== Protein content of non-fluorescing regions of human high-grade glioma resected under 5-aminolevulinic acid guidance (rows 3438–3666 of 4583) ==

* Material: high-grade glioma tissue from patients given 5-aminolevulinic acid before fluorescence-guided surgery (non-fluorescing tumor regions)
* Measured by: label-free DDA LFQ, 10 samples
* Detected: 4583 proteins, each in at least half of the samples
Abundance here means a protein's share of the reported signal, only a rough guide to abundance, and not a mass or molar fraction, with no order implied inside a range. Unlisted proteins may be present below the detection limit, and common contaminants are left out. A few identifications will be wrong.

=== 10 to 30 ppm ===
AAMDC; ABCA2; ACP2; ACTN2; ADAM23; ADCY2; AKR1C1; ALG2; AOC3; AP3B2; APLP1; ARGLU1.
ARHGAP26; ARHGAP44; ARRB2; ASAP1; ASTN1; ATP2B3; ATXN2L; B3GLCT; BCLAF1; BCR; BLOC1S1; BMERB1.
BPHL; CALB2; CAMKV; CAMP; CASKIN1; CASP1; CCZ1/CCZ1B; CD2BP2; CD36; CD63; CEBPZ; CFHR1.
CHCHD4; CLSTN1; CMTM5; CNPY4; CPQ; CPSF2; CPSF3; CSTF1; CUL2; DDX42; DEGS1; DHRS7B.
DIAPH1; DNAAF5; DNAJA3; DPP9; DPY19L3; ECM1; EIF2B3; EIF4G2; ELAVL4; EPB41; EPHB3; ERC1.
ERC2; FAF1; FAM169A; FCGR3A; FEN1; FGF2; FKBP10; FLAD1; FNDC1; FUCA1; GALC; GALE.
GGACT; GHITM; GIMAP1; GIT2; GRK2; GUCY1B1; HDDC2; HK2; HLA-DMB; HMBS; HMGB3; HMGN2.
HOMER1; HPCAL1; HYPK; IDI1; IGFBP2; IGHV4-59/IGHV4-38-2/IGHV4-30-4/…; IGLV3-25/IGLV3-27/IGLV3-16; IQGAP2; ITCH; JAK1; KCND2; KIF1A.
LMAN2L; MAGED2; MAL2; MAN2B1; MAP2K3; MAP6D1; MARK2; MCRIP1; MEMO1; METTL26; MINK1; MMP24OS.
MPDZ; MPV17; MRPL2; MRPL37; MRPL4; MRPS16; MRPS31; MRPS34; MRPS7; MRPS9; MT1F; MTA2.
MTX3; NAT10; NCK2; NCOA5; NCS1; NECAB2; NECTIN2; NOL3; NPTX1; NPTXR; NUMBL; NUP155.
NUP37; ODR4; OGFRL1; OSBPL11; OXA1L; P3H1; PAK3; PAXX; PCNP; PDCD4; PDPK1/PDPK2P; PELP1.
PEX11B; PIP4P1; PLXDC2; PLXNC1; POGLUT1; POGLUT3; POLR2D; POLR2E; POLR2H; PPP1R21; PPP2R5A; PPP4C.
PQBP1; PRKAB1; PRPF38A; PRTFDC1; PTCD3; PTGFRN; PTK7; PTPRE; PYCR2; PYM1; RAB22A; RAB2B.
RAD50; RAP2C; RBM15; RBM22; RBMXL1; RETREG3; RETSAT; RHOT2; RILPL1; ROCK1; RPH3A; RPS27L.
RPTOR; RTN4RL2; S100A12; SAA4; SARM1; SCPEP1; SCRN3; SDF4; SEC16A; SELENOH; SERPINB9; SLC16A2.
SLC30A3; SLC8A1; SLTM; SMARCA4/SMARCA2; SMIM20; SMOC1; SMU1; SOD3; SORBS3; SRSF4; STK4; STON2.
SVIL; SYK; TBC1D10B; TBC1D17; THUMPD1; TIMM29; TMED5; TMEM106B; TNPO3; TNS1; TP53RK; TTC27.
UBE2H; UBE2Z; UBE3C; USP46; USP47; VAMP7; VKORC1L1; VPS36; WASHC3; WBP2; WDR7; WLS.
ZFPL1.